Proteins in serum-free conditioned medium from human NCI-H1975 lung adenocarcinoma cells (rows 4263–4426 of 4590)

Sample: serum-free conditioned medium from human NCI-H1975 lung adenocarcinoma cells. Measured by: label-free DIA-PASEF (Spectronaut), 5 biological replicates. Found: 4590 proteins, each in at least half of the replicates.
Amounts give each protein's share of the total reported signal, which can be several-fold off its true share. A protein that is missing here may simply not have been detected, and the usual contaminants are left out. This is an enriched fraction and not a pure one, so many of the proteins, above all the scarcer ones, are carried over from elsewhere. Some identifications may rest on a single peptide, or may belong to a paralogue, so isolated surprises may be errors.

TBK1 (Serine/threonine-protein kinase TBK1): 5.7 ppm, usual location: cytoplasm; C2orf49 (Ashwin): 5.7 ppm, found in 4 of 5, usual location: nucleus; TMX2 (Thioredoxin-related transmembrane protein 2): 5.7 ppm, found in 4 of 5, usual location: endoplasmic reticulum and mitochondrion; MON1B (Vacuolar fusion protein MON1 homolog B): 5.7 ppm, found in 3 of 5; SSR4 (Translocon-associated protein subunit delta): 5.7 ppm, found in 4 of 5, usual location: endoplasmic reticulum; SNX16 (Sorting nexin-16): 5.7 ppm, found in 3 of 5, usual location: early endosome membrane and late endosome membrane; HTRA4 (Serine protease HTRA4): 5.7 ppm, found in 4 of 5, usual location: secreted; S100A8 (Protein S100-A8): 5.7 ppm, found in 3 of 5, usual location: secreted and cytoplasm; LSG1 (Large subunit GTPase 1 homolog): 5.6 ppm, found in 3 of 5, usual location: cytoplasm and endoplasmic reticulum; HARS2 (Histidine--tRNA ligase, mitochondrial): 5.6 ppm, found in 3 of 5, usual location: mitochondrion; RPL37 (Large ribosomal subunit protein eL37): 5.6 ppm, found in 4 of 5, usual location: cytoplasm; PTX3 (Pentraxin-related protein PTX3): 5.6 ppm, found in 3 of 5, usual location: secreted; USP48 (Ubiquitin carboxyl-terminal hydrolase 48): 5.6 ppm, found in 4 of 5, usual location: cytoplasm and nucleus; TMX3 (Protein disulfide-isomerase TMX3): 5.6 ppm, found in 4 of 5, usual location: endoplasmic reticulum; BARGIN (Bargin): 5.6 ppm, found in 3 of 5, usual location: cell membrane and cytoplasm; GABPB1 (GA-binding protein subunit beta-1): 5.6 ppm, found in 3 of 5, usual location: nucleus; TCP11L1 (T-complex protein 11-like protein 1): 5.5 ppm, found in 4 of 5; NDUFV1 (NADH dehydrogenase [ubiquinone] flavoprotein 1, mitochondrial): 5.5 ppm, found in 3 of 5, usual location: mitochondrion; SDF2 (Stromal cell-derived factor 2): 5.5 ppm, usual location: secreted; PDE3A (cGMP-inhibited 3',5'-cyclic phosphodiesterase 3A): 5.5 ppm, found in 3 of 5, usual location: membrane and cytoplasm; VPS37B (Vacuolar protein sorting-associated protein 37B): 5.5 ppm, usual location: late endosome membrane; GJC1 (Gap junction gamma-1 protein): 5.5 ppm, usual location: cell membrane and cell junction; ACADSB (Short/branched chain specific acyl-CoA dehydrogenase, mitochondrial): 5.5 ppm, found in 3 of 5, usual location: mitochondrion; SPTBN2 (Spectrin beta chain, non-erythrocytic 2): 5.5 ppm, found in 3 of 5, usual location: cytoplasm and cytoskeleton; DSN1 (Kinetochore-associated protein DSN1 homolog): 5.5 ppm, usual location: nucleus and chromosome; FAM98B (Protein FAM98B): 5.5 ppm, found in 4 of 5, usual location: nucleus and cytoplasm.
RNASEH2C (Ribonuclease H2 subunit C): 5.5 ppm, found in 4 of 5, usual location: nucleus; DYNLT3 (Dynein light chain Tctex-type 3): 5.5 ppm, found in 4 of 5, usual location: nucleus and cytoplasm; VPS50 (Syndetin): 5.4 ppm, found in 4 of 5, usual location: recycling endosome and membrane; ATP6V0C (V-type proton ATPase 16 kDa proteolipid subunit c): 5.4 ppm, usual location: cytoplasmic vesicle and clathrin-coated vesicle membrane; POLR2C (DNA-directed RNA polymerase II subunit RPB3): 5.4 ppm, usual location: nucleus; SMG1 (Serine/threonine-protein kinase SMG1): 5.4 ppm, usual location: nucleus and cytoplasm; PLCD3 (1-phosphatidylinositol 4,5-bisphosphate phosphodiesterase delta-3): 5.4 ppm, found in 4 of 5, usual location: membrane and cytoplasm; PIK3R4 (Phosphoinositide 3-kinase regulatory subunit 4): 5.4 ppm, usual location: late endosome and cytoplasmic vesicle; KIAA1671 (Uncharacterized protein KIAA1671): 5.4 ppm; LAMA2 (Laminin subunit alpha-2): 5.4 ppm, usual location: secreted and extracellular space; DST (Dystonin): 5.3 ppm, usual location: cytoplasm and cytoskeleton; CHTOP (Chromatin target of PRMT1 protein): 5.3 ppm, found in 4 of 5, usual location: nucleus and nucleolus; TXNDC15 (Thioredoxin domain-containing protein 15): 5.3 ppm, found in 3 of 5, usual location: cell projection and cilium membrane; KIN (DNA/RNA-binding protein KIN17): 5.3 ppm, found in 4 of 5, usual location: nucleus and cytoplasm; APPL2 (DCC-interacting protein 13-beta): 5.3 ppm, found in 3 of 5, usual location: early endosome membrane and nucleus; HIP1R (Huntingtin-interacting protein 1-related protein): 5.3 ppm, found in 3 of 5, usual location: cytoplasm and perinuclear region; NIBAN1 (Protein Niban 1): 5.3 ppm, usual location: cytoplasm and membrane; SAP130 (Histone deacetylase complex subunit SAP130): 5.3 ppm, found in 3 of 5, usual location: nucleus; ST6GAL2 (Beta-galactoside alpha-2,6-sialyltransferase 2): 5.2 ppm, found in 3 of 5, usual location: Golgi; LZTR1 (Leucine-zipper-like transcriptional regulator 1): 5.2 ppm, found in 3 of 5, usual location: endomembrane system and recycling endosome; RAPGEF6 (Rap guanine nucleotide exchange factor 6): 5.1 ppm, found in 3 of 5, usual location: cytoplasm and cell membrane; TNXA (Putative tenascin-XA): 5.1 ppm, found in 3 of 5; ALG13 (UDP-N-acetylglucosamine transferase subunit ALG13): 5.1 ppm, found in 4 of 5, usual location: endoplasmic reticulum; MLYCD (Malonyl-CoA decarboxylase, mitochondrial): 5.1 ppm, found in 4 of 5, usual location: cytoplasm and mitochondrion; NSRP1 (Nuclear speckle splicing regulatory protein 1): 5.1 ppm, usual location: nucleus; AURKA (Aurora kinase A): 5.1 ppm, found in 4 of 5, usual location: cytoplasm and cytoskeleton.
ADPGK (ADP-dependent glucokinase): 5.1 ppm, usual location: secreted; HOOK1 (Protein Hook homolog 1): 5.1 ppm, found in 3 of 5, usual location: cytoplasm and cytoskeleton; TCN2 (Transcobalamin-2): 5.1 ppm, found in 3 of 5, usual location: secreted; SLC9A1 (Sodium/hydrogen exchanger 1): 5 ppm, usual location: cell membrane and basolateral cell membrane; CCDC47 (PAT complex subunit CCDC47): 5 ppm, found in 3 of 5, usual location: endoplasmic reticulum and rough endoplasmic reticulum membrane; TTC9 (Tetratricopeptide repeat protein 9A): 5 ppm, found in 4 of 5; SLC1A4 (Neutral amino acid transporter A): 5 ppm, usual location: membrane and melanosome; RAD1 (Cell cycle checkpoint protein RAD1): 5 ppm, found in 4 of 5, usual location: nucleus; RNASEH2A (Ribonuclease H2 subunit A): 5 ppm, found in 3 of 5, usual location: nucleus; TNXB (Tenascin-X): 5 ppm, found in 3 of 5, usual location: secreted and extracellular space; PDPK1/PDPK2P (3-phosphoinositide-dependent protein kinase 1): 5 ppm, usual location: cytoplasm and nucleus; SYNRG (Synergin gamma): 5 ppm, usual location: cytoplasm and Golgi; TANGO6 (Transport and Golgi organization protein 6 homolog): 5 ppm, usual location: membrane; SMG9 (Nonsense-mediated mRNA decay factor SMG9): 5 ppm; SNCA (Alpha-synuclein): 5 ppm, found in 3 of 5, usual location: cytoplasm and membrane; MGMT (Methylated-DNA--protein-cysteine methyltransferase): 4.9 ppm, found in 3 of 5, usual location: nucleus; TTC39C (Tetratricopeptide repeat protein 39C): 4.9 ppm, found in 3 of 5; RER1 (Protein RER1): 4.9 ppm, found in 3 of 5, usual location: Golgi; FKBP14 (Peptidyl-prolyl cis-trans isomerase FKBP14): 4.9 ppm, usual location: endoplasmic reticulum; RYBP (RING1 and YY1-binding protein): 4.9 ppm, found in 3 of 5, usual location: nucleus and cytoplasm; FUT3 (3-galactosyl-N-acetylglucosaminide 4-alpha-L-fucosyltransferase FUT3): 4.9 ppm, usual location: Golgi; OPTN (Optineurin): 4.9 ppm, usual location: cytoplasm and perinuclear region; BRD2 (Bromodomain-containing protein 2): 4.9 ppm, found in 3 of 5, usual location: nucleus and chromosome; DDX18 (ATP-dependent RNA helicase DDX18): 4.9 ppm, found in 3 of 5, usual location: nucleus and nucleolus; PRKAB1 (5'-AMP-activated protein kinase subunit beta-1): 4.9 ppm, found in 3 of 5; ZC3H13 (Zinc finger CCCH domain-containing protein 13): 4.9 ppm, found in 4 of 5, usual location: nucleus and nucleoplasm.
CAMK2G (Calcium/calmodulin-dependent protein kinase type II subunit gamma): 4.9 ppm, found in 4 of 5, usual location: sarcoplasmic reticulum membrane; TPPP3 (Tubulin polymerization-promoting protein family member 3): 4.8 ppm, usual location: cytoplasm and cytoskeleton; NMT2 (Glycylpeptide N-tetradecanoyltransferase 2): 4.8 ppm, usual location: cytoplasm and membrane; RFC3 (Replication factor C subunit 3): 4.8 ppm, usual location: nucleus; NUDT18 (8-oxo-dGDP phosphatase NUDT18): 4.8 ppm, found in 3 of 5; REEP4 (Receptor expression-enhancing protein 4): 4.8 ppm, found in 3 of 5, usual location: endoplasmic reticulum; NXF1 (Nuclear RNA export factor 1): 4.8 ppm, found in 3 of 5, usual location: nucleus and nucleoplasm; ANAPC5 (Anaphase-promoting complex subunit 5): 4.7 ppm, usual location: nucleus and cytoplasm; RAB31 (Ras-related protein Rab-31): 4.7 ppm, usual location: Golgi and early endosome; MAD1L1 (Mitotic spindle assembly checkpoint protein MAD1): 4.7 ppm, found in 3 of 5, usual location: nucleus and chromosome; MAPT (Microtubule-associated protein tau): 4.7 ppm, usual location: cytoplasm and cytosol; SNIP1 (Smad nuclear-interacting protein 1): 4.7 ppm, found in 3 of 5, usual location: nucleus; LHFPL2 (LHFPL tetraspan subfamily member 2 protein): 4.7 ppm, usual location: membrane; KIDINS220 (Kinase D-interacting substrate of 220 kDa): 4.7 ppm, found in 4 of 5, usual location: membrane and late endosome; IRF6 (Interferon regulatory factor 6): 4.7 ppm, usual location: nucleus and cytoplasm; SCAF8 (SR-related and CTD-associated factor 8): 4.7 ppm, found in 3 of 5, usual location: nucleus; TCF20 (Transcription factor 20): 4.7 ppm, usual location: nucleus; SNCG (Gamma-synuclein): 4.7 ppm, found in 3 of 5, usual location: cytoplasm and perinuclear region; RBM47 (RNA-binding protein 47): 4.6 ppm, found in 4 of 5, usual location: nucleus and cytoplasm; KAT7 (Histone acetyltransferase KAT7): 4.6 ppm, usual location: nucleus and chromosome; KANK2 (KN motif and ankyrin repeat domain-containing protein 2): 4.6 ppm, found in 4 of 5, usual location: cytoplasm and mitochondrion; SNX17 (Sorting nexin-17): 4.6 ppm, usual location: cytoplasm and early endosome; MRPL48 (Large ribosomal subunit protein mL48): 4.6 ppm, found in 3 of 5, usual location: mitochondrion; CEACAM1 (Cell adhesion molecule CEACAM1): 4.6 ppm, found in 4 of 5, usual location: cell membrane and lateral cell membrane; PRKACB (cAMP-dependent protein kinase catalytic subunit beta): 4.6 ppm, found in 3 of 5, usual location: cytoplasm and cell membrane; IL6R (Interleukin-6 receptor subunit alpha): 4.6 ppm, usual location: cell membrane and secreted.
B3GALT5 (Beta-1,3-galactosyltransferase 5): 4.6 ppm, found in 3 of 5, usual location: Golgi; SMARCD1 (SWI/SNF-related matrix-associated actin-dependent regulator of chromatin subfamily D member 1): 4.5 ppm, found in 4 of 5, usual location: nucleus; ZFAND5 (AN1-type zinc finger protein 5): 4.5 ppm, usual location: cytoplasm; ZC3HAV1L (Zinc finger CCCH-type antiviral protein 1-like): 4.5 ppm, found in 4 of 5; TFDP1 (Transcription factor Dp-1): 4.5 ppm, usual location: nucleus and cytoplasm; COMMD10 (COMM domain-containing protein 10): 4.5 ppm, found in 3 of 5, usual location: cytoplasm and nucleus; SBNO1/SBNO2 (Protein strawberry notch homolog 1): 4.5 ppm, found in 4 of 5, usual location: nucleus; GAS6 (Growth arrest-specific protein 6): 4.5 ppm, found in 3 of 5, usual location: secreted; RECK (Reversion-inducing cysteine-rich protein with Kazal motifs): 4.5 ppm, found in 4 of 5, usual location: cell membrane; NANP (N-acylneuraminate-9-phosphatase): 4.5 ppm, found in 4 of 5; MMP24OS (Protein MMP24OS): 4.4 ppm, found in 4 of 5; BUD13 (BUD13 homolog): 4.4 ppm, found in 3 of 5, usual location: nucleus; ITFG2 (KICSTOR complex protein ITFG2): 4.4 ppm, found in 3 of 5, usual location: lysosome; REL (Proto-oncogene c-Rel): 4.4 ppm, found in 3 of 5, usual location: nucleus; CLPX (ATP-dependent clpX-like chaperone, mitochondrial): 4.4 ppm, found in 3 of 5, usual location: mitochondrion; CADM1 (Cell adhesion molecule 1): 4.4 ppm, found in 3 of 5, usual location: cell membrane and synapse; RBM15 (RNA-binding protein 15): 4.4 ppm, usual location: nucleus and nucleoplasm; AGPS (Alkyldihydroxyacetonephosphate synthase, peroxisomal): 4.4 ppm, usual location: peroxisome; STARD10 (START domain-containing protein 10): 4.4 ppm, found in 3 of 5, usual location: cell projection and cilium; ZC3H8 (Zinc finger CCCH domain-containing protein 8): 4.4 ppm, usual location: nucleus; CRYL1 (Lambda-crystallin homolog): 4.3 ppm, found in 3 of 5, usual location: cytoplasm; NTAN1 (Protein N-terminal asparagine amidohydrolase): 4.3 ppm, found in 4 of 5, usual location: cytoplasm; NHS (Actin remodeling regulator NHS): 4.3 ppm, found in 4 of 5, usual location: apical cell membrane and cell projection; BORCS5 (BLOC-1-related complex subunit 5): 4.3 ppm, found in 3 of 5, usual location: lysosome; NDUFS1 (NADH-ubiquinone oxidoreductase 75 kDa subunit, mitochondrial): 4.3 ppm, found in 3 of 5, usual location: mitochondrion; TGFBR2 (TGF-beta receptor type-2): 4.3 ppm, found in 3 of 5, usual location: cell membrane and membrane raft.
GOLGA2 (Golgin subfamily A member 2): 4.2 ppm, found in 3 of 5, usual location: Golgi and endoplasmic reticulum; LRWD1 (Leucine-rich repeat and WD repeat-containing protein 1): 4.2 ppm, found in 3 of 5, usual location: nucleus and chromosome; ZNF598 (E3 ubiquitin-protein ligase ZNF598): 4.2 ppm, usual location: cytoplasm and cytosol; ITPK1 (Inositol-tetrakisphosphate 1-kinase): 4.2 ppm; AKT2 (RAC-beta serine/threonine-protein kinase): 4.2 ppm, found in 3 of 5, usual location: cytoplasm and nucleus; PANK2 (Pantothenate kinase 2, mitochondrial): 4.2 ppm, usual location: mitochondrion and nucleus; TMEM263 (Transmembrane protein 263): 4.2 ppm, found in 3 of 5, usual location: membrane; TARS2 (Threonine--tRNA ligase, mitochondrial): 4.2 ppm, found in 4 of 5, usual location: mitochondrion; NLGN2 (Neuroligin-2): 4.2 ppm, usual location: cell membrane and postsynaptic cell membrane; EHBP1 (EH domain-binding protein 1): 4.1 ppm, usual location: cytoplasm and membrane; TNRC6B (Trinucleotide repeat-containing gene 6B protein): 4.1 ppm, found in 4 of 5, usual location: cytoplasm and p-body; PANK4 (4'-phosphopantetheine phosphatase): 4.1 ppm, usual location: cytoplasm; NUP153 (Nuclear pore complex protein Nup153): 4.1 ppm, usual location: nucleus and nuclear pore complex; CUEDC2 (CUE domain-containing protein 2): 4.1 ppm, found in 4 of 5, usual location: cytoplasm and nucleus; MLF2 (Myeloid leukemia factor 2): 4.1 ppm, found in 3 of 5, usual location: cytoplasm and nucleus; SIPA1 (Signal-induced proliferation-associated protein 1): 4 ppm, found in 3 of 5, usual location: nucleus and cytoplasm; METTL2A (tRNA N(3)-cytidine methyltransferase METTL2A): 4 ppm, usual location: cytoplasm; TIPIN (TIMELESS-interacting protein): 4 ppm, found in 4 of 5, usual location: cytoplasm and nucleus; POMK (Protein O-mannose kinase): 4 ppm, usual location: endoplasmic reticulum; ANXA8L1 (Annexin A8-like protein 1): 4 ppm, found in 4 of 5; RING1 (E3 ubiquitin-protein ligase RING1): 4 ppm, found in 4 of 5, usual location: nucleus; CDC16 (Cell division cycle protein 16 homolog): 4 ppm, found in 3 of 5, usual location: cytoplasm and cytoskeleton; CUSTOS (Protein CUSTOS): 3.9 ppm, found in 3 of 5, usual location: nucleus; DNAJB9 (DnaJ homolog subfamily B member 9): 3.9 ppm, found in 3 of 5, usual location: endoplasmic reticulum; TUBGCP4 (Gamma-tubulin complex component 4): 3.9 ppm, found in 4 of 5, usual location: cytoplasm and cytoskeleton; JMJD8 (JmjC domain-containing protein 8): 3.9 ppm, found in 3 of 5, usual location: endoplasmic reticulum and cytoplasm.
FOXJ3 (Forkhead box protein J3): 3.9 ppm, found in 3 of 5, usual location: nucleus; RAB32 (Ras-related protein Rab-32): 3.9 ppm, found in 3 of 5, usual location: mitochondrion and cytoplasmic vesicle; PAF1 (RNA polymerase II-associated factor 1 homolog): 3.9 ppm, found in 4 of 5, usual location: nucleus; MRGBP (MRG/MORF4L-binding protein): 3.9 ppm, usual location: nucleus; CDH13 (Cadherin-13): 3.9 ppm, found in 3 of 5, usual location: cell membrane and cytoplasm; IRF3 (Interferon regulatory factor 3): 3.9 ppm, found in 3 of 5, usual location: cytoplasm and nucleus; NFKBIB (NF-kappa-B inhibitor beta): 3.8 ppm, found in 3 of 5, usual location: cytoplasm and nucleus; CYBA (Cytochrome b-245 light chain): 3.8 ppm, usual location: cell membrane.